== TRA2B, Transformer-2 protein homolog beta in Homo sapiens (entries 1 to 265 of 1061) ==

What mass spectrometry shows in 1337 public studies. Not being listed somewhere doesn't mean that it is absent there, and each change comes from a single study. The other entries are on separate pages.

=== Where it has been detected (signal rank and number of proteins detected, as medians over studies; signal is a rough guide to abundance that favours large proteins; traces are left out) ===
- IMR-90 cells — rank 77 of 7500 (1 study)
- PEO1 cells — rank 150 of 6300 (1 study)
- OV231 cells — rank 200 of 7200 (1 study)
- NBL-S cells — rank 160 of 3900 (1 study)
- NLF cells — rank 170 of 3600 (1 study)
- proximal tubular epithelial cells — rank 230 of 6400 (1 study)
- TIG-3 cells — rank 260 of 6700 (1 study)
- trophectoderm-like cells — rank 300 of 8600 (1 study)
- acute myeloid leukemia cells — rank 210 of 4300 (1 study)
- HEK293T cells (Homo sapiens with Severe acute respiratory syndrome coronavirus 2) — rank 240 of 5200 (1 study)
- medulloblastoma — rank 300 of 7700 (2 studies, 280 to 330)
- BLM cells — rank 320 of 7700 (1 study)
- SK-MEL-147 cells — rank 340 of 8000 (1 study)
- 1411H cells — rank 170 of 2100 (1 study)
- iPSC-derived endothelial cells — rank 310 of 6700 (1 study)
- medulloblastoma tumor — rank 340 of 8300 (1 study)
- T-ALL cells — rank 270 of 4800 (2 studies, 68 to 480)
- hematopoietic stem cells — rank 230 of 3500 (1 study)
- differentiated SH-SY5Y cells — rank 150 of 1300 (1 study)
- neural progenitor cells — rank 280 of 4700 (4 studies, 85 to 500)
- Merkel cell carcinoma xenograft tumor (Homo sapiens with Mus musculus) — rank 430 of 11000 (1 study)
- BE(2)-C cells — rank 310 of 5400 (2 studies, 300 to 310)
- imBMEP-A cells — rank 250 of 3500 (1 study)
- diffuse intrinsic pontine glioma cells — rank 220 of 2600 (1 study)
- umbilical cord blood — rank 200 of 2200 (1 study)
- AML cells — rank 330 of 6000 (3 studies, 320 to 380)
- thymus — rank 240 of 3100 (1 study)
- kidney organoids — rank 270 of 3800 (2 studies, 240 to 290)
- BT40 cells — rank 300 of 4600 (1 study)
- mobilized peripheral blood CD34+ cells — rank 410 of 8300 (1 study)
- H1944 cells — rank 230 of 2700 (1 study)
- HMC3 cells — rank 410 of 8100 (2 studies, 320 to 500)
- low-grade serous ovarian cancer cells — rank 270 of 3400 (1 study)
- HMy2.C1R cells — rank 410 of 7700 (1 study)
- patient-derived glioblastoma cells — rank 300 of 4100 (1 study)
- peripheral blood leukemia cells — rank 360 of 5600 (3 studies, 330 to 430)
- A375R cells — rank 360 of 5600 (1 study)
- AML blasts — rank 370 of 5800 (2 studies, 350 to 380)
- SK-N-SH cells — rank 290 of 3300 (1 study)
- RH36 cells — rank 330 of 4300 (1 study)
- intermediate monocytes — rank 330 of 4100 (1 study)
- HEL cells — rank 380 of 5500 (1 study)
- stem cell-derived cerebral organoids — rank 380 of 5600 (1 study)
- A673 cells — rank 400 of 5900 (2 studies, 210 to 590)
- peripheral blood AML blasts — rank 390 of 5500 (1 study)
- LGG275 astrocytoma cells — rank 380 of 5300 (1 study)
- leukemic stem/progenitor cells — rank 470 of 7800 (1 study)
- skin tumor — rank 440 of 6500 (1 study)
- colon organoids — rank 380 of 4800 (2 studies, 180 to 570)
- VCaP cells — rank 430 of 6300 (2 studies, 250 to 600)
- iPSC-derived skeletal muscle cells — rank 190 of 1200 (1 study)
- pluripotent stem cells — rank 410 of 5600 (1 study)
- SEM cells — rank 500 of 8100 (1 study)
- ventricular zone — rank 280 of 2600 (1 study)
- colon cancer cells — rank 440 of 6100 (1 study)
- cortical neurons — rank 260 of 2200 (1 study)
- hESC-derived organoids — rank 480 of 7200 (1 study)
- MV4-11 cells — rank 450 of 6300 (6 studies, 140 to 840)
- PSN1 cells — rank 540 of 8900 (1 study)
- OVCAR-3 cells — rank 500 of 7300 (3 studies, 240 to 670)
- KYSE-270 cells — rank 530 of 8300 (1 study)
- MDA-MB-435 cells — rank 260 of 2000 (1 study)
- cerebral organoids — rank 430 of 5400 (9 studies, middle half 340 to 750)
- transplanted colon organoids — rank 400 of 4700 (1 study)
- SU.86.86 cells — rank 530 of 7900 (1 study)
- CD4+ T cells — rank 310 of 2700 (5 studies, 160 to 1400)
- cortical plate — rank 300 of 2600 (1 study)
- iPSC-derived dopaminergic neurons — rank 560 of 8800 (1 study)
- SK-N-SH cells (Homo sapiens with West Nile virus) — rank 340 of 3200 (1 study)
- Huh7 cells (Homo sapiens with Dengue virus) — rank 260 of 1800 (1 study)
- Flp-In 293 cells — rank 530 of 7700 (1 study)
- SK-N-BE(2) cells — rank 500 of 6600 (2 studies, 460 to 550)
- CD34+ hematopoietic stem/progenitor cells — rank 520 of 7000 (1 study)
- iPSC-derived cardiac cells — rank 520 of 6800 (1 study)
- Calu-3 cells — rank 550 of 7400 (2 studies, 390 to 710)
- embryoid bodies — rank 540 of 7200 (1 study)
- HEK293 Flp-In cells — rank 590 of 8400 (1 study)
- HMEC-1 cells — rank 370 of 3300 (1 study)
- SK-N-SH cells (Homo sapiens with Japanese encephalitis virus) — rank 360 of 3200 (1 study)
- U-87 MG cells — rank 550 of 7400 (3 studies, 180 to 1300)
- CD34+ bone marrow cells — rank 410 of 4100 (1 study)
- glioma stem cells — rank 540 of 7000 (3 studies, 530 to 600)
- pluripotent stem cell-derived neurons — rank 410 of 4100 (1 study)
- CD4+ CAR-T cells — rank 460 of 5100 (1 study)
- HT-1080 cells — rank 460 of 5000 (5 studies, 320 to 810)
- metastatic tumor — rank 300 of 2100 (1 study)
- HK-2 cells — rank 440 of 4600 (2 studies, 190 to 700)
- HEL92.1.7 cells — rank 500 of 5800 (1 study)
- middle temporal gyrus — rank 370 of 3200 (1 study)
- H9 embryonic stem cells — rank 440 of 4600 (1 study)
- JeKo-1 cells — rank 490 of 5500 (1 study)
- IMR-32 cells — rank 380 of 3200 (1 study)
- THP-1 cells (Homo sapiens with Semliki Forest virus) — rank 470 of 4900 (1 study)
- LUHMES cells — rank 460 of 4700 (2 studies, 370 to 560)
- MOLM-13 cells — rank 590 of 7600 (2 studies)
- iPSC-derived neurons — rank 560 of 6800 (6 studies, 130 to 1200)
- RD cells — rank 600 of 7700 (2 studies, 380 to 830)
- MelJuSo cells — rank 490 of 5000 (2 studies, 290 to 690)
- CD8+ CAR-T cells — rank 550 of 6400 (1 study)
- OV81.2 cells — rank 580 of 7200 (1 study)
- head and neck squamous cell carcinoma tumor — rank 660 of 9200 (1 study)
- NCI-H1975 cells — rank 510 of 5500 (2 studies, 370 to 660)
- HAP1 cells — rank 580 of 7000 (12 studies, middle half 500 to 850)
- U251 cells — rank 520 of 5400 (3 studies, 440 to 1300)
- SKOV3-IP1 cells — rank 560 of 6300 (1 study)
- TT cells — rank 630 of 8100 (1 study)
- induced pluripotent stem cells — rank 600 of 7200 (19 studies, middle half 460 to 720)
- HSC-6 cells — rank 400 of 3200 (1 study)
- cardiac organoids — rank 510 of 5200 (2 studies, 500 to 520)
- glioblastoma stem cells — rank 380 of 2900 (2 studies, 280 to 480)
- bone marrow plasma cells — rank 440 of 3900 (1 study)
- sensorimotor cortex — rank 400 of 3200 (1 study)
- neuroblastoma cells — rank 440 of 3800 (1 study)
- K562 cells — rank 550 of 5900 (21 studies, middle half 480 to 1100)
- naive T cells — rank 520 of 5400 (1 study)
- brainstem organoids — rank 390 of 3000 (1 study)
- Ramos cells — rank 480 of 4500 (5 studies, 280 to 1600)
- SH-SY5Y cells — rank 610 of 7100 (15 studies, middle half 470 to 730)
- Huh7 cells — rank 610 of 6900 (13 studies, middle half 500 to 1000)
- liver metastasis — rank 620 of 7000 (1 study)
- SK-N-BE(2) cells (Homo sapiens with Human alphaherpesvirus 3) — rank 560 of 5600 (1 study)
- MM.1S cells — rank 560 of 5600 (8 studies, middle half 500 to 720)
- EOL-1 cells — rank 570 of 5900 (1 study)
- SeAx cells — rank 440 of 3500 (1 study)
- CuFi-5 cells — rank 450 of 3700 (1 study)
- Calu-3 cells (Homo sapiens with Severe acute respiratory syndrome coronavirus 2) — rank 650 of 7400 (4 studies, 380 to 2000)
- U-937 cells — rank 530 of 4900 (7 studies, 100 to 1700)
- Ewing sarcoma cells — rank 650 of 7300 (1 study)
- LS174T cells — rank 520 of 4700 (2 studies, 380 to 670)
- NCI-H660 cells — rank 740 of 9500 (1 study)
- brain organoids (Homo sapiens with Oropouche virus) — rank 550 of 5200 (1 study)
- naive B cells — rank 440 of 3300 (2 studies, 390 to 490)
- induced hepatocytes — rank 590 of 5900 (1 study)
- B cells — rank 420 of 2900 (3 studies, 180 to 2200)
- NT2 cells — rank 600 of 6100 (2 studies, 570 to 630)
- choroid plexus organoids — rank 620 of 6300 (1 study)
- U1 cells (Homo sapiens with Human immunodeficiency virus 1) — rank 620 of 6400 (1 study)
- DU145 cells — rank 610 of 6200 (2 studies, 430 to 800)
- jejunal enteroids — rank 640 of 6700 (1 study)
- SW1463 cells — rank 720 of 8600 (1 study)
- AMO-1 cells — rank 490 of 3900 (2 studies, 340 to 640)
- HBLAK cells — rank 390 of 2400 (1 study)
- OMM2.3 cells — rank 450 of 3300 (1 study)
- Jurkat cells — rank 610 of 5900 (18 studies, middle half 280 to 930)
- LPS141 cells — rank 650 of 6600 (1 study)
- JSQ-3 cells — rank 450 of 3300 (1 study)
- PNT1A cells — rank 580 of 5300 (1 study)
- Huh7 cells (Homo sapiens with Zika virus) — rank 340 of 1800 (1 study)
- ME-1 cells — rank 610 of 5800 (1 study)
- HEK293 cells — rank 610 of 5700 (50 studies, middle half 390 to 1000)
- WM239A cells — rank 680 of 7200 (1 study)
- HSMM-C3 cells — rank 520 of 4100 (1 study)
- mammary xenograft tumor (Homo sapiens with Mus musculus) — rank 720 of 8100 (1 study)
- prostate cancer cells — rank 540 of 4500 (4 studies, 450 to 590)
- PL-21 cells — rank 610 of 5700 (1 study)
- astrocytes (Homo sapiens with Human immunodeficiency virus 1 with Severe acute respiratory syndrome coronavirus 2) — rank 610 of 5600 (1 study)
- breast cell lines — rank 400 of 2300 (1 study)
- NALM-6 cells — rank 740 of 8100 (1 study)
- colon goblet cells — rank 680 of 6800 (1 study)
- embryonic stem cells — rank 690 of 7100 (6 studies, 360 to 1200)
- pheochromocytoma cells — rank 500 of 3600 (1 study)
- cardiac microtissue — rank 480 of 3300 (1 study)
- 293T cells (Homo sapiens with Severe acute respiratory syndrome coronavirus 2) — rank 720 of 7600 (1 study)
- SK-HEP-1 cells — rank 500 of 3600 (1 study)
- SET-2 cells — rank 640 of 5900 (1 study)
- iPSC-derived cardioids — rank 560 of 4600 (1 study)
- SCC-25 cells — rank 480 of 3300 (1 study)
- SK-MEL-2 cells — rank 680 of 6600 (1 study)
- CHP-212 cells — rank 370 of 1900 (1 study)
- UT-7 cells — rank 640 of 5900 (1 study)
- HPB-ALL cells — rank 480 of 3200 (1 study)
- 143B cells — rank 570 of 4500 (1 study)
- HepG2 cells — rank 660 of 6200 (19 studies, middle half 450 to 1100)
- H460 cells — rank 580 of 4800 (2 studies, 490 to 680)
- WM-266-4 cells — rank 420 of 2500 (1 study)
- T-REx-293 cells — rank 710 of 7100 (2 studies, 450 to 980)
- ML-2 cells — rank 650 of 5800 (1 study)
- OPM-2 cells — rank 770 of 8100 (1 study)
- CD4+CCR6+ T cells — rank 600 of 5000 (1 study)
- MEG-01 cells — rank 730 of 7300 (2 studies, 660 to 790)
- microglia — rank 730 of 7200 (1 study)
- COR-L24 cells — rank 790 of 8500 (1 study)
- NT2-D1 cells — rank 600 of 4800 (1 study)
- lymphoma cell lines — rank 820 of 9100 (1 study)
- SK-MEL-28 cells — rank 730 of 7000 (2 studies, 560 to 900)
- MOLT-4 cells — rank 650 of 5600 (2 studies, 350 to 960)
- RPMI-8226 cells — rank 610 of 4900 (3 studies, 130 to 760)
- cortical organoids — rank 610 of 4800 (5 studies, 440 to 2300)
- SD-1 cells — rank 660 of 5700 (1 study)
- LN-18 cells — rank 420 of 2300 (1 study)
- H1975 cells — rank 490 of 3000 (1 study)
- bone marrow leukemic blasts — rank 420 of 2200 (1 study)
- T cells — rank 550 of 3700 (7 studies, 120 to 1700)
- MIA PaCa-2 cells — rank 640 of 5100 (13 studies, middle half 420 to 830)
- SW620 cells — rank 530 of 3500 (5 studies, 300 to 660)
- chronic lymphocytic leukemia cells — rank 560 of 3800 (3 studies, 400 to 590)
- OE33 cells — rank 610 of 4600 (2 studies, 550 to 670)
- fibroblasts (Homo sapiens with Human betaherpesvirus 5) — rank 750 of 6900 (1 study)
- OCI-AML3 cells — rank 600 of 4300 (3 studies, 600 to 700)
- MUTZ-3 cells — rank 590 of 4200 (1 study)
- RS4;11 cells — rank 700 of 5800 (1 study)
- OVCAR-8 cells — rank 720 of 6000 (3 studies, 700 to 1200)
- hTERT RPE-1 cells — rank 780 of 7100 (3 studies, 680 to 2700)
- HUVEC-CS cells — rank 710 of 5900 (1 study)
- bone marrow — rank 570 of 3800 (2 studies, 440 to 700)
- MM6 cells — rank 710 of 5900 (1 study)
- Kasumi-1 cells — rank 670 of 5200 (2 studies, 460 to 880)
- HPNE cells — rank 660 of 4900 (1 study)
- iPSC-derived astrocytes — rank 770 of 6800 (4 studies, 470 to 810)
- air-liquid interface bronchial epithelial cultures (Homo sapiens with Rhinovirus C) — rank 410 of 1900 (1 study)
- A431 cells — rank 740 of 6200 (4 studies, 410 to 1000)
- hCMEC/D3 cells — rank 700 of 5500 (2 studies, 420 to 980)
- NCI-H2030 cells — rank 710 of 5600 (2 studies, 500 to 920)
- regulatory T cells — rank 530 of 3100 (1 study)
- RT-112 cells — rank 480 of 2600 (2 studies, 180 to 780)
- striatum — rank 280 of 840 (1 study)
- Expi293F cells — rank 550 of 3400 (1 study)
- neural stem cells — rank 870 of 8400 (2 studies, 710 to 1000)
- HT-29 cells — rank 810 of 7100 (6 studies, 220 to 1300)
- Hs 578T cells — rank 730 of 5800 (1 study)
- KG-1a cells — rank 740 of 6000 (1 study)
- conventional CD4+ T cells — rank 530 of 3000 (1 study)
- memory T cells — rank 720 of 5500 (1 study)
- LOUCY cells — rank 590 of 3600 (1 study)
- midbrain organoids — rank 650 of 4400 (2 studies, 440 to 860)
- LN-229 cells — rank 530 of 2900 (1 study)
- MD55A3 cells — rank 860 of 7700 (1 study)
- SW480 cells — rank 770 of 6100 (8 studies, middle half 600 to 1100)
- HaCaT cells — rank 620 of 3900 (7 studies, 500 to 3600)
- OCI-AML2 cells — rank 720 of 5200 (2 studies, 430 to 1000)
- CD8+ T cell clones — rank 530 of 2800 (1 study)
- A375 cells — rank 750 of 5600 (14 studies, middle half 540 to 1000)
- KARPAS-45 cells — rank 580 of 3400 (1 study)
- A2780 cells — rank 860 of 7300 (3 studies, 540 to 1700)
- SK-N-BE(2)-C cells — rank 690 of 4700 (1 study)
- CD3+ T cells — rank 560 of 3100 (1 study)
- bile duct — rank 530 of 2800 (2 studies, 350 to 700)
- LS180 cells — rank 1000 of 11000 (1 study)
- H441 cells — rank 870 of 7600 (3 studies, 190 to 1500)
- epidermal keratinocytes — rank 590 of 3400 (2 studies, 520 to 660)
- MO3.13 cells — rank 420 of 1700 (3 studies, 320 to 640)
- breast tumor — rank 650 of 4100 (7 studies, 260 to 1100)
- prostate — rank 520 of 2500 (3 studies, 500 to 1600)
- pancreatic neuroendocrine neoplasm — rank 860 of 7000 (1 study)
- tonsil — rank 720 of 5000 (1 study)
- amniotic fluid cells — rank 540 of 2700 (1 study)
- SUP-T1 cells — rank 540 of 2700 (2 studies, 500 to 570)
- pericytes — rank 840 of 6500 (1 study)
- LP-1 cells — rank 940 of 8100 (1 study)
- ALL-SIL cells — rank 600 of 3300 (1 study)
- VM-Cub-1 cells — rank 510 of 2400 (1 study)
- P12-ICHIKAWA cells — rank 600 of 3300 (1 study)
- astrocytes (Homo sapiens with Severe acute respiratory syndrome coronavirus 2) — rank 780 of 5600 (1 study)
- triple-negative breast cancer cells — rank 500 of 2300 (1 study)
- prostate cancer organoids — rank 880 of 7100 (1 study)
- CCRF-CEM cells — rank 640 of 3600 (1 study)
- MEL202 R625G-DEG cells — rank 940 of 7900 (1 study)
- WPMY-1 cells — rank 580 of 3100 (1 study)
- A431/CCKBR cells — rank 630 of 3500 (1 study)
- pericytes (Homo sapiens with Severe acute respiratory syndrome coronavirus 2) — rank 860 of 6500 (1 study)
- THP-1 cells — rank 710 of 4400 (18 studies, middle half 390 to 1000)
- left ventricle myocardium — rank 570 of 2800 (1 study)
- SW48 cells — rank 620 of 3400 (1 study)
- SKM-1 cells — rank 830 of 6000 (1 study)
- CD8+ T cells — rank 520 of 2400 (4 studies, 410 to 600)